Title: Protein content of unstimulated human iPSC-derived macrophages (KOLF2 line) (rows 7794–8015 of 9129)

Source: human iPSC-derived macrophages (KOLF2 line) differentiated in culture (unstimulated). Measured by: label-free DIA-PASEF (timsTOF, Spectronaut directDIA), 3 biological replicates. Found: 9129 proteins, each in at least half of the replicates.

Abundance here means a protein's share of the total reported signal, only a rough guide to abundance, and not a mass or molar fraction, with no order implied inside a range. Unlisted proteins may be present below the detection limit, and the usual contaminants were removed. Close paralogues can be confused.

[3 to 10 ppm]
AADAC (Arylacetamide deacetylase)
ABCB6 (ATP-binding cassette sub-family B member 6)
ACBD6 (Acyl-CoA-binding domain-containing protein 6)
ADAMDEC1 (ADAM DEC1)
ADSS1 (Adenylosuccinate synthetase isozyme 1)
AEBP2 (Zinc finger protein AEBP2)
AKR1C2 (Aldo-keto reductase family 1 member C2)
ANKRD46 (Ankyrin repeat domain-containing protein 46)
ANKS1B (Ankyrin repeat and sterile alpha motif domain-containing protein 1B)
AP1AR (AP-1 complex-associated regulatory protein)
APOL3 (Apolipoprotein L3)
ARHGAP32 (Rho GTPase-activating protein 32)
ARIH2 (E3 ubiquitin-protein ligase ARIH2)
ARSL (Arylsulfatase L)
ASB1 (Ankyrin repeat and SOCS box protein 1)
ATF7 (Cyclic AMP-dependent transcription factor ATF-7)
ATG2A (Autophagy-related protein 2 homolog A)
ATP23 (Mitochondrial inner membrane protease ATP23 homolog)
B4GALT4 (Beta-1,4-galactosyltransferase 4)
BICRA (BRD4-interacting chromatin-remodeling complex-associated protein)
BOLA1 (BolA-like protein 1)
BRF1 (Transcription factor IIIB 90 kDa subunit)
C2orf69 (Mitochondrial protein C2orf69)
CALML4 (Calmodulin-like protein 4)
CAPN15 (Calpain-15)
CCDC137 (Coiled-coil domain-containing protein 137)
CCL5 (C-C motif chemokine 5)
CCNT2 (Cyclin-T2)
CCR7 (C-C chemokine receptor type 7)
CD1D (Antigen-presenting glycoprotein CD1d)
CD200 (OX-2 membrane glycoprotein)
CD302 (CD302 antigen)
CDA (Cytidine deaminase)
CDAN1 (Codanin-1)
CDCA8 (Borealin)
CDK8 (Cyclin-dependent kinase 8)
CDKN2B (Cyclin-dependent kinase 4 inhibitor B)
CEMIP (Cell migration-inducing and hyaluronan-binding protein)
CEP76 (Centrosomal protein of 76 kDa)
CEP85 (Centrosomal protein of 85 kDa)
CFAP418 (Cilia- and flagella-associated protein 418)
CHDH (Choline dehydrogenase, mitochondrial)
CHST12 (Carbohydrate sulfotransferase 12)
CHST3 (Carbohydrate sulfotransferase 3)
CLEC2B (C-type lectin domain family 2 member B)
CLEC3B (Tetranectin)
CLK1 (Dual specificity protein kinase CLK1)
CLK3 (Dual specificity protein kinase CLK3)
CLMN (Calmin)
CNOT6 (CCR4-NOT transcription complex subunit 6)
COL15A1 (Collagen alpha-1(XV) chain)
COPRS (Coordinator of PRMT5 and differentiation stimulator)
COQ10A (Coenzyme Q-binding protein COQ10 homolog A, mitochondrial)
CRACR2A (EF-hand calcium-binding domain-containing protein 4B)
CREBRF (CREB3 regulatory factor)
CRIP1 (Cysteine-rich protein 1)
CROCC (Rootletin)
CUSTOS (Protein CUSTOS)
CYB561A3 (Lysosomal membrane ascorbate-dependent ferrireductase CYB561A3)
DCAF10 (DDB1- and CUL4-associated factor 10)
DHX40 (Probable ATP-dependent RNA helicase DHX40)
DIS3L (DIS3-like exonuclease 1)
DPCD (Protein DPCD)
DSCC1 (Sister chromatid cohesion protein DCC1)
DSTYK (Dual serine/threonine and tyrosine protein kinase)
DUSP6 (Dual specificity protein phosphatase 6)
DXO (Decapping and exoribonuclease protein)
DYNC2I1 (Cytoplasmic dynein 2 intermediate chain 1)
ELF1 (ETS-related transcription factor Elf-1)
ENPP2 (Autotaxin)
ERF (ETS domain-containing transcription factor ERF)
EZH1 (Histone-lysine N-methyltransferase EZH1)
FAM117B (Protein FAM117B)
FAM78A (Protein FAM78A)
FBXO28 (F-box only protein 28)
FBXW2 (F-box/WD repeat-containing protein 2)
FRMD6 (FERM domain-containing protein 6)
GAB3 (GRB2-associated-binding protein 3)
GALNT10 (Polypeptide N-acetylgalactosaminyltransferase 10)
GALNT3 (Polypeptide N-acetylgalactosaminyltransferase 3)
GALNTL6 (Polypeptide N-acetylgalactosaminyltransferase-like 6)
GGT7 (Glutathione hydrolase 7)
GK2 (Glycerol kinase 2)
GPATCH4 (G patch domain-containing protein 4)
GPR155 (Lysosomal cholesterol signaling protein)
HIRIP3 (HIRA-interacting protein 3)
HMBOX1 (Homeobox-containing protein 1)
HMGN4 (High mobility group nucleosome-binding domain-containing protein 4)
HOOK2 (Protein Hook homolog 2)
ICE1 (Little elongation complex subunit 1)
IFT74 (Intraflagellar transport protein 74 homolog)
IL6 (Interleukin-6)
IMPACT (Protein IMPACT)
ING1 (Inhibitor of growth protein 1)
IQCB1 (IQ calmodulin-binding motif-containing protein 1)
IRF7 (Interferon regulatory factor 7)
ITPKC (Inositol-trisphosphate 3-kinase C)
JADE2 (E3 ubiquitin-protein ligase Jade-2)
KAT6B (Histone acetyltransferase KAT6B)
KCNH1 (Voltage-gated delayed rectifier potassium channel KCNH1)
KDELR2 (ER lumen protein-retaining receptor 2)
KICS2 (KICSTOR subunit 2)
KIFAP3 (Kinesin-associated protein 3)
KITLG (Kit ligand)
KLHL5 (Kelch-like protein 5)
KLHL7 (Kelch-like protein 7)
KLHL9 (Kelch-like protein 9)
KNSTRN (Small kinetochore-associated protein)
KRIT1 (Krev interaction trapped protein 1)
LCORL (Ligand-dependent nuclear receptor corepressor-like protein)
LRRC39 (Leucine-rich repeat-containing protein 39)
LRRC8B (Volume-regulated anion channel subunit LRRC8B)
MAGI3 (Membrane-associated guanylate kinase, WW and PDZ domain-containing protein 3)
MAP2K5 (Dual specificity mitogen-activated protein kinase kinase 5)
MARCHF1 (E3 ubiquitin-protein ligase MARCHF1)
MARCHF3 (E3 ubiquitin-protein ligase MARCHF3)
MAST2 (Microtubule-associated serine/threonine-protein kinase 2)
MBTD1 (MBT domain-containing protein 1)
MEX3C (RNA-binding E3 ubiquitin-protein ligase MEX3C)
MFSD14A (Hippocampus abundant transcript 1 protein)
MTUS1 (Microtubule-associated tumor suppressor 1)
MXRA7 (Matrix-remodeling-associated protein 7)
NCS1 (Neuronal calcium sensor 1)
NUF2 (Kinetochore protein Nuf2)
OGFOD3 (2-oxoglutarate and iron-dependent oxygenase domain-containing protein 3)
OLR1 (Oxidized low-density lipoprotein receptor 1)
OTUD1 (OTU domain-containing protein 1)
PABPC1L (Polyadenylate-binding protein 1-like)
PAM (Peptidyl-glycine alpha-amidating monooxygenase)
PARD6G (Partitioning defective 6 homolog gamma)
PARP2 (Poly [ADP-ribose] polymerase 2)
PCDHGA10 (Protocadherin gamma-A10)
PCDHGB6 (Protocadherin gamma-B6)
PDE8A (High affinity cAMP-specific and IBMX-insensitive 3',5'-cyclic phosphodiesterase 8A)
PEG10 (Retrotransposon-derived protein PEG10)
PHF12 (PHD finger protein 12)
PMM1 (Phosphomannomutase 1)
POSTN (Periostin)
PRKAG3 (5'-AMP-activated protein kinase subunit gamma-3)
PRPF18 (Pre-mRNA-splicing factor 18)
PRUNE1 (Exopolyphosphatase PRUNE1)
PTP4A3 (Protein tyrosine phosphatase type IVA 3)
PXMP4 (Peroxisomal membrane protein 4)
RAB3A (Ras-related protein Rab-3A)
RAPGEF6 (Rap guanine nucleotide exchange factor 6)
RBP3 (Retinol-binding protein 3)
RCCD1 (RCC1 domain-containing protein 1)
RCHY1 (RING finger and CHY zinc finger domain-containing protein 1)
REST (RE1-silencing transcription factor)
RET (Proto-oncogene tyrosine-protein kinase receptor Ret)
RGPD1/RGPD2 (RANBP2-like and GRIP domain-containing protein 1)
RIC8B (Chaperone Ric-8B)
RILP (Rab-interacting lysosomal protein)
RNF115 (E3 ubiquitin-protein ligase RNF115)
RNF138 (E3 ubiquitin-protein ligase RNF138)
RNF216 (E3 ubiquitin-protein ligase RNF216)
RP9 (Retinitis pigmentosa 9 protein)
SAMD8 (Sphingomyelin synthase-related protein 1)
SAP130 (Histone deacetylase complex subunit SAP130)
SASS6 (Spindle assembly abnormal protein 6 homolog)
SEC61A2 (Protein transport protein Sec61 subunit alpha isoform 2)
SETD1B (Histone-lysine N-methyltransferase SETD1B)
SH3TC2 (SH3 domain and tetratricopeptide repeat-containing protein 2)
SLBP (Histone RNA hairpin-binding protein)
SLC16A7 (Monocarboxylate transporter 2)
SLC26A6 (Solute carrier family 26 member 6)
SLC35C2 (Solute carrier family 35 member C2)
SLC35D2 (Nucleotide sugar transporter SLC35D2)
SLC39A1 (Zinc transporter ZIP1)
SLC41A3 (Solute carrier family 41 member 3)
SLC5A3 (Sodium/myo-inositol cotransporter)
SLIT1 (Slit homolog 1 protein)
SMIM26 (Small integral membrane protein 26)
SMURF2 (E3 ubiquitin-protein ligase SMURF2)
SNX25 (Sorting nexin-25)
SPC25 (Kinetochore protein Spc25)
SPHK1 (Sphingosine kinase 1)
STX2 (Syntaxin-2)
SURF6 (Surfeit locus protein 6)
TAPT1 (Transmembrane anterior posterior transformation protein 1 homolog)
TFPI (Tissue factor pathway inhibitor)
TGFB2 (Transforming growth factor beta-2 proprotein)
THSD7B (Thrombospondin type-1 domain-containing protein 7B)
TICAM1 (TIR domain-containing adapter molecule 1)
TIMM17A (Mitochondrial import inner membrane translocase subunit Tim17-A)
TLR4 (Toll-like receptor 4)
TMEM141 (Transmembrane protein 141)
TMEM201 (Transmembrane protein 201)
TMEM230 (Transmembrane protein 230)
TMEM39A (Transmembrane protein 39A)
TMEM50A (Transmembrane protein 50A)
TNN (Tenascin-N)
TONSL (Tonsoku-like protein)
TPRN (Taperin)
TRAF3IP2 (E3 ubiquitin ligase TRAF3IP2)
TRIM16 (Tripartite motif-containing protein 16)
TRIM5 (Tripartite motif-containing protein 5)
TTC9 (Tetratricopeptide repeat protein 9A)
TTF2 (Transcription termination factor 2)
TTYH2 (Protein tweety homolog 2)
TUBAL3 (Tubulin alpha chain-like 3)
TVP23B (Golgi apparatus membrane protein TVP23 homolog B)
TYW5 (tRNA wybutosine-synthesizing protein 5)
UBB/UBC (Polyubiquitin-B)
UNC13B (Protein unc-13 homolog B)
USP9Y (Ubiquitin carboxyl-terminal hydrolase 9Y)
UST (Uronyl 2-sulfotransferase)
VLDLR (Very low-density lipoprotein receptor)
VSIR (V-type immunoglobulin domain-containing suppressor of T-cell activation)
WNT5A (Protein Wnt-5a)
YY1 (Transcriptional repressor protein YY1)
ZDHHC18 (Palmitoyltransferase ZDHHC18)
ZFAND5 (AN1-type zinc finger protein 5)
ZFP36 (mRNA decay activator protein ZFP36)
ZFP91 (E3 ubiquitin-protein ligase ZFP91)
ZFYVE27 (Protrudin)
ZKSCAN1 (Zinc finger protein with KRAB and SCAN domains 1)
ZNF425 (Zinc finger protein 425)
ZNF532 (Zinc finger protein 532)
ZNF639 (Zinc finger protein 639)
ZNF672 (Zinc finger protein 672)
ZNHIT6 (Box C/D snoRNA protein 1)